== Equus caballus SAR1A, GTP-binding protein SAR1a ==

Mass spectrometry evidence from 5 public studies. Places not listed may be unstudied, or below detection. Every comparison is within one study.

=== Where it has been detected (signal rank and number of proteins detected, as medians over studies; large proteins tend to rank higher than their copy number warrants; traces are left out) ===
- endometrium: rank 440 of 2000 (1 study)
- left ventricle: rank 680 of 4500 (1 study)
- right ventricle: rank 760 of 4600 (1 study)
- left atrium: rank 820 of 4500 (1 study)
- right atrium: rank 850 of 4800 (1 study)
- deep digital flexor tendon: rank 770 of 3900 (1 study)
- superficial digital flexor tendon: rank 870 of 4600 (1 study)
- common digital extensor tendon: rank 810 of 3800 (1 study)
- articular cartilage: rank 800 of 3000 (1 study)
- myofibroblasts: rank 1400 of 3200 (1 study)